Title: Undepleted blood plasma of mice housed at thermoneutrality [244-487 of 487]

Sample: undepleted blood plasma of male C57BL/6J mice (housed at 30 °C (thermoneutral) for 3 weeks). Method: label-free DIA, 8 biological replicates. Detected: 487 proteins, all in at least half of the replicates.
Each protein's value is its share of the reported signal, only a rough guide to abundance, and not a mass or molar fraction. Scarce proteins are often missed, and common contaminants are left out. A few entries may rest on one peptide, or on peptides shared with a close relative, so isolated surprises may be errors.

244. Gapdh, Glyceraldehyde-3-phosphate dehydrogenase	64 ppm
245. Mug2, Murinoglobulin-2	60 ppm
246. Cela2a, Chymotrypsin-like elastase family member 2A	58 ppm
247. Man2b1, Lysosomal alpha-mannosidase	54 ppm
248. Psma1, Proteasome subunit alpha type-1	53 ppm
249. Angptl3, Angiopoietin-related protein 3	52 ppm
250. P01787, Ig heavy chain V regions TEPC 15/S107/HPCM1/HPCM2/HPCM3	52 ppm
251. Colec11, Collectin-11	51 ppm
252. Clec11a, C-type lectin domain family 11 member A	51 ppm
253. Bche, Cholinesterase	50 ppm
254. Eef1a1, Elongation factor 1-alpha 1	50 ppm
255. Bpifa2, BPI fold-containing family A member 2	50 ppm
256. Mnat1, CDK-activating kinase assembly factor MAT1	50 ppm
257. Cdh5, Cadherin-5	49 ppm
258. Timp3, Metalloproteinase inhibitor 3	49 ppm, found in 7 of 8
259. Ppia, Peptidyl-prolyl cis-trans isomerase A	49 ppm
260. C1qtnf3, Complement C1q tumor necrosis factor-related protein 3	49 ppm
261. Aldoa, Fructose-bisphosphate aldolase A	48 ppm
262. Psmb1, Proteasome subunit beta type-1	47 ppm
263. Scgb1a1, Uteroglobin	47 ppm
264. P01671, Ig kappa chain V-III region PC 7175	46 ppm, found in 7 of 8
265. Ppic, Peptidyl-prolyl cis-trans isomerase C	46 ppm
266. Ptprg, Receptor-type tyrosine-protein phosphatase gamma	46 ppm
267. Lcp1, Plastin-2	45 ppm
268. Sell, L-selectin	44 ppm
269. P01819, Ig heavy chain V region MOPC 141	44 ppm
270. Pcyox1, Prenylcysteine oxidase 1	44 ppm
271. Icam1, Intercellular adhesion molecule 1	44 ppm
272. P01674, Ig kappa chain V-III region PC 2154	43 ppm
273. Gpx1, Glutathione peroxidase 1	43 ppm
274. Mup20, Major urinary protein 20	43 ppm
275. Ces2a, Pyrethroid hydrolase Ces2a	43 ppm
276. Loxl1, Lysyl oxidase homolog 1	42 ppm
277. Flt4, Vascular endothelial growth factor receptor 3	42 ppm
278. Cd44, CD44 antigen	42 ppm
279. Cat, Catalase	41 ppm
280. Cycs, Cytochrome c, somatic	40 ppm
281. Pfn1, Profilin-1	40 ppm
282. Ctsa, Lysosomal protective protein	40 ppm
283. Psma7, Proteasome subunit alpha type-7	39 ppm
284. Plxdc2, Plexin domain-containing protein 2	38 ppm
285. Mertk, Tyrosine-protein kinase Mer	38 ppm
286. Ldhb, L-lactate dehydrogenase B chain	37 ppm
287. Col1a1, Collagen alpha-1(I) chain	37 ppm
288. Hspa5, Endoplasmic reticulum chaperone BiP	37 ppm
289. Psma3, Proteasome subunit alpha type-3	36 ppm
290. Apof, Apolipoprotein F	36 ppm
291. Selenbp1, Methanethiol oxidase	35 ppm
292. Spta1, Spectrin alpha chain, erythrocytic 1	35 ppm, found in 7 of 8
293. Pigr, Polymeric immunoglobulin receptor	35 ppm
294. Tuba1b/Tuba4a/Tuba1a/…, Tubulin alpha-1B chain	35 ppm, found in 7 of 8
295. Psma4, Proteasome subunit alpha type-4	35 ppm
296. Igf1, Insulin-like growth factor 1	34 ppm, found in 7 of 8
297. H2-Q8, H-2 class I histocompatibility antigen, Q8 alpha chain	34 ppm
298. P01643, Ig kappa chain V-V region MOPC 173	34 ppm
299. Slc4a1, Band 3 anion transport protein	34 ppm
300. P01804, Ig heavy chain V-III region HPC76	34 ppm
301. Myl1, Myosin light chain 1/3, skeletal muscle isoform	33 ppm
302. Ldha, L-lactate dehydrogenase A chain	33 ppm
303. Hspa8, Heat shock cognate 71 kDa protein	32 ppm
304. Psma6, Proteasome subunit alpha type-6	32 ppm
305. Sparcl1, SPARC-like protein 1	32 ppm
306. Lipc, Hepatic triacylglycerol lipase	31 ppm
307. Umod, Uromodulin	31 ppm
308. Fap, Prolyl endopeptidase FAP	31 ppm
309. Tgfbi, Transforming growth factor-beta-induced protein ig-h3	31 ppm
310. Sod1, Superoxide dismutase [Cu-Zn]	31 ppm, found in 7 of 8
311. Ces3a, Carboxylesterase 3A	30 ppm
312. Ncam1, Neural cell adhesion molecule 1	30 ppm
313. Il1r2, Interleukin-1 receptor type 2	29 ppm, found in 6 of 8
314. Hbb-bh1, Hemoglobin subunit beta-H1	29 ppm, found in 7 of 8
315. Napsa, Napsin-A	29 ppm
316. Prdx1, Peroxiredoxin-1	29 ppm
317. Igfbp4, Insulin-like growth factor-binding protein 4	29 ppm
318. Nme1/Nme2, Nucleoside diphosphate kinase A	28 ppm
319. Eno3, Beta-enolase	28 ppm
320. Vwf, von Willebrand factor	27 ppm
321. Igfbp2, Insulin-like growth factor-binding protein 2	26 ppm
322. Bpgm, Bisphosphoglycerate mutase	26 ppm
323. Psmb6, Proteasome subunit beta type-6	26 ppm
324. Hamp, Hepcidin	26 ppm
325. F7, Coagulation factor VII	26 ppm
326. Ctss, Cathepsin S	25 ppm, found in 7 of 8
327. Gda, Guanine deaminase	25 ppm
328. Blmh, Bleomycin hydrolase	25 ppm
329. Ccl8, C-C motif chemokine 8	25 ppm
330. Hgf, Hepatocyte growth factor	25 ppm, found in 7 of 8
331. Ak1, Adenylate kinase isoenzyme 1	25 ppm, found in 7 of 8
332. Psma5, Proteasome subunit alpha type-5	25 ppm
333. Spp1, Osteopontin	24 ppm
334. Amy2a5, Pancreatic alpha-amylase 2a5	23 ppm
335. Vcl, Vinculin	23 ppm
336. Fbln5, Fibulin-5	23 ppm
337. B4galt1, Beta-1,4-galactosyltransferase 1	23 ppm
338. Tkt, Transketolase	23 ppm
339. Vasn, Vasorin	23 ppm
340. Ctsz, Cathepsin Z	22 ppm
341. B4galt5, Beta-1,4-galactosyltransferase 5	22 ppm
342. Pepd, Xaa-Pro dipeptidase	21 ppm
343. Enpp2, Autotaxin	21 ppm
344. Ran, GTP-binding nuclear protein Ran	21 ppm, found in 7 of 8
345. Rnase4, Ribonuclease 4	21 ppm
346. Mmp2, 72 kDa type IV collagenase	21 ppm
347. Psma2, Proteasome subunit alpha type-2	20 ppm
348. F11, Coagulation factor XI	20 ppm
349. Lrp1, Prolow-density lipoprotein receptor-related protein 1	20 ppm
350. Eno1, Alpha-enolase	20 ppm
351. Ctsd, Cathepsin D	20 ppm
352. Aldob, Fructose-bisphosphate aldolase B	20 ppm
353. Ctbs, Di-N-acetylchitobiase	20 ppm
354. Grn, Progranulin	20 ppm
355. Olfm1, Noelin	19 ppm
356. Gstm1, Glutathione S-transferase Mu 1	19 ppm
357. Il18bp, Interleukin-18-binding protein	19 ppm
358. Ctsl, Procathepsin L	19 ppm
359. Prdx6, Peroxiredoxin-6	18 ppm
360. Dbi, Acyl-CoA-binding protein	18 ppm, found in 6 of 8
361. Ctrb1, Chymotrypsinogen B	18 ppm
362. Calm1/Calm2/Calm3, Calmodulin-1	18 ppm
363. Myl11, Myosin regulatory light chain 11	18 ppm
364. Pgk1, Phosphoglycerate kinase 1	18 ppm
365. Saa1, Serum amyloid A-1 protein	17 ppm
366. Lap3, Cytosol aminopeptidase	17 ppm
367. Prdx4, Peroxiredoxin-4	17 ppm, found in 7 of 8
368. Tpi1, Triosephosphate isomerase	17 ppm
369. Slc3a2, Amino acid transporter heavy chain SLC3A2	17 ppm
370. Gm2a, Ganglioside GM2 activator	17 ppm
371. Colec10, Collectin-10	17 ppm, found in 7 of 8
372. Pnp, Purine nucleoside phosphorylase	17 ppm
373. Oaf, Out at first protein homolog	17 ppm
374. Cdh1, Cadherin-1	16 ppm
375. Adgrf5, Adhesion G protein-coupled receptor F5	16 ppm
376. Snca, Alpha-synuclein	16 ppm
377. Fasn, Fatty acid synthase	16 ppm, found in 6 of 8
378. Hbb-y, Hemoglobin subunit epsilon-Y2	16 ppm, found in 6 of 8
379. Hsp90ab1, Heat shock protein HSP 90-beta	16 ppm, found in 7 of 8
380. Mstn, Growth/differentiation factor 8	16 ppm
381. Lamp1, Lysosome-associated membrane glycoprotein 1	16 ppm
382. Plod1, Procollagen-lysine,2-oxoglutarate 5-dioxygenase 1	15 ppm
383. Pygm, Glycogen phosphorylase, muscle form	15 ppm
384. Antxr2, Anthrax toxin receptor 2	15 ppm
385. Igfbp5, Insulin-like growth factor-binding protein 5	15 ppm
386. Vcp, Transitional endoplasmic reticulum ATPase	15 ppm, found in 7 of 8
387. Eif5a, Eukaryotic translation initiation factor 5A-1	14 ppm
388. Pgam2/Pgam1, Phosphoglycerate mutase 2	14 ppm
389. Icoslg, ICOS ligand	14 ppm
390. Xdh, Xanthine dehydrogenase/oxidase	14 ppm
391. Tnc, Tenascin	14 ppm
392. Fabp1, Fatty acid-binding protein, liver	14 ppm, found in 7 of 8
393. H2bc7/H2bc14/H2bc1/…, Histone H2B type 1-F/J/L	14 ppm, found in 7 of 8
394. Hint1, Adenosine 5'-monophosphoramidase HINT1	13 ppm
395. Dsg2, Desmoglein-2	13 ppm
396. Ggh, Gamma-glutamyl hydrolase	13 ppm
397. Psmb3, Proteasome subunit beta type-3	13 ppm
398. Ezr, Ezrin	13 ppm
399. Igkv2-112, Immunoglobulin kappa variable 2-112	13 ppm, found in 6 of 8
400. Minpp1, Multiple inositol polyphosphate phosphatase 1	13 ppm
401. H6pd, GDH/6PGL endoplasmic bifunctional protein	13 ppm
402. Igh-VJ558, Ig heavy chain V region 108A	13 ppm, found in 7 of 8
403. Got1, Aspartate aminotransferase, cytoplasmic	13 ppm, found in 7 of 8
404. Park7, Parkinson disease protein 7 homolog	12 ppm
405. Erap1, Endoplasmic reticulum aminopeptidase 1	12 ppm
406. Rac3/Rac1, Ras-related C3 botulinum toxin substrate 3	12 ppm, found in 7 of 8
407. Ces2c, Acylcarnitine hydrolase	12 ppm
408. Esd, S-formylglutathione hydrolase	12 ppm, found in 5 of 8
409. Glo1, Lactoylglutathione lyase	12 ppm
410. Gsr, Glutathione reductase, mitochondrial	12 ppm, found in 7 of 8
411. Nucb1, Nucleobindin-1	11 ppm
412. Col3a1, Collagen alpha-1(III) chain	11 ppm, found in 7 of 8
413. Ahcy, Adenosylhomocysteinase	11 ppm
414. Dpep2, Dipeptidase 2	11 ppm
415. Pdgfra, Platelet-derived growth factor receptor alpha	11 ppm, found in 7 of 8
416. Reg1, Lithostathine-1	10 ppm
417. Cfl1, Cofilin-1	10 ppm
418. Gpd1, Glycerol-3-phosphate dehydrogenase [NAD(+)], cytoplasmic	9.9 ppm, found in 6 of 8
419. Mif, Macrophage migration inhibitory factor	9.5 ppm, found in 5 of 8
420. Txn, Thioredoxin	9.4 ppm, found in 5 of 8
421. Fabp5, Fatty acid-binding protein 5	9.3 ppm, found in 7 of 8
422. Hsp90b1, Endoplasmin	9 ppm, found in 7 of 8
423. Tubb4b/Tubb5/Tubb2a/…, Tubulin beta-4B chain	8.8 ppm, found in 7 of 8
424. Cand1, Cullin-associated NEDD8-dissociated protein 1	8.8 ppm, found in 7 of 8
425. Anpep, Aminopeptidase N	8.7 ppm
426. Psmb5, Proteasome subunit beta type-5	8.4 ppm, found in 7 of 8
427. Col1a2, Collagen alpha-2(I) chain	8.2 ppm, found in 7 of 8
428. Arhgdia, Rho GDP-dissociation inhibitor 1	7.9 ppm, found in 7 of 8
429. A2m, Alpha-2-macroglobulin-P	7.6 ppm
430. Ctla2a, Protein CTLA-2-alpha	7.4 ppm, found in 7 of 8
431. Nme2, Nucleoside diphosphate kinase B	7.3 ppm
432. Gpi, Glucose-6-phosphate isomerase	7.3 ppm
433. Nrp1, Neuropilin-1	7.3 ppm
434. Rap1a/Rap1b, Ras-related protein Rap-1A	7 ppm, found in 7 of 8
435. Chga, Chromogranin-A	6.9 ppm
436. Hspa4, Heat shock 70 kDa protein 4	6.8 ppm
437. Adh1, Alcohol dehydrogenase 1	6.8 ppm
438. Enpep, Glutamyl aminopeptidase	6.8 ppm
439. Il2rg, Cytokine receptor common subunit gamma	6.3 ppm
440. Me1, NADP-dependent malic enzyme	5.9 ppm, found in 5 of 8
441. Ywhae/Ywhaz/Ywhaq/…, 14-3-3 protein epsilon	5.7 ppm, found in 7 of 8
442. P4hb, Protein disulfide-isomerase	5.6 ppm
443. Apeh, Acylamino-acid-releasing enzyme	5.4 ppm, found in 5 of 8
444. Aldh1a1, Aldehyde dehydrogenase 1A1	5.1 ppm, found in 6 of 8
445. Cd248, Endosialin	5 ppm, found in 7 of 8
446. Tln1, Talin-1	4.9 ppm
447. Bmp1, Bone morphogenetic protein 1	4.8 ppm
448. Sptb, Spectrin beta chain, erythrocytic	4.8 ppm, found in 4 of 8
449. Mfap4, Microfibril-associated glycoprotein 4	4.7 ppm, found in 6 of 8
450. Eif5, Eukaryotic translation initiation factor 5	4.5 ppm, found in 7 of 8
451. Gsta3, Glutathione S-transferase A3	4.4 ppm, found in 5 of 8
452. Actr3b/Actr3, Actin-related protein 3B	4.4 ppm
453. Dars1, Aspartate--tRNA ligase, cytoplasmic	4.4 ppm
454. Ganab, Neutral alpha-glucosidase AB	4.4 ppm
455. Mrc1, Macrophage mannose receptor 1	4.2 ppm, found in 7 of 8
456. Serpine2, Glia-derived nexin	3.9 ppm, found in 6 of 8
457. Itgam, Integrin alpha-M	3.8 ppm
458. Taldo1, Transaldolase	3.8 ppm, found in 6 of 8
459. Fgl1, Fibrinogen-like protein 1	3.7 ppm, found in 5 of 8
460. Dpp4, Dipeptidyl peptidase 4	3.5 ppm, found in 7 of 8
461. Cd14, Monocyte differentiation antigen CD14	3.2 ppm
462. Rhoc/Rhoa, Rho-related GTP-binding protein RhoC	3.1 ppm, found in 4 of 8
463. Spink1, Serine protease inhibitor Kazal-type 1	3.1 ppm, found in 4 of 8
464. Marcks, Myristoylated alanine-rich C-kinase substrate	3 ppm
465. Chit1, Chitotriosidase-1	2.7 ppm, found in 6 of 8
466. Clca3a1, Calcium-activated chloride channel regulator 3A-1	2.7 ppm, found in 6 of 8
467. Mmrn1, Multimerin-1	2.6 ppm, found in 6 of 8
468. Fermt3, Fermitin family homolog 3	2.6 ppm, found in 5 of 8
469. Carhsp1, Calcium-regulated heat stable protein 1	2.4 ppm, found in 6 of 8
470. Serpinb1a, Leukocyte elastase inhibitor A	2.3 ppm, found in 7 of 8
471. Hspg2, Basement membrane-specific heparan sulfate proteoglycan core protein	2.2 ppm, found in 7 of 8
472. Atic, Bifunctional purine biosynthesis protein ATIC	2.2 ppm, found in 5 of 8
473. Lgals1, Galectin-1	2.2 ppm, found in 6 of 8
474. Pcsk9, Proprotein convertase subtilisin/kexin type 9	2.1 ppm
475. Aldh9a1, 4-trimethylaminobutyraldehyde dehydrogenase	1.9 ppm
476. B4galnt1, Beta-1,4 N-acetylgalactosaminyltransferase 1	1.6 ppm, found in 4 of 8
477. Angptl6, Angiopoietin-related protein 6	1.6 ppm, found in 5 of 8
478. Tpt1, Translationally-controlled tumor protein	1.4 ppm, found in 5 of 8
479. Serpina3f/Serpina3n, Serine protease inhibitor A3F	1.2 ppm, found in 7 of 8
480. Serpina11, Serpin A11	1.1 ppm
481. Anxa2, Annexin A2	1 ppm, found in 6 of 8
482. Dcn, Decorin	1 ppm, found in 6 of 8
483. Ank1, Ankyrin-1	1 ppm, found in 6 of 8
484. Pgls, 6-phosphogluconolactonase	0.95 ppm, found in 5 of 8
485. Ppp2r1a, Serine/threonine-protein phosphatase 2A 65 kDa regulatory subunit A alpha isoform	0.82 ppm, found in 6 of 8
486. Hmbs, Porphobilinogen deaminase	0.69 ppm, found in 4 of 8
487. Kpnb1, Importin subunit beta-1	0.54 ppm, found in 5 of 8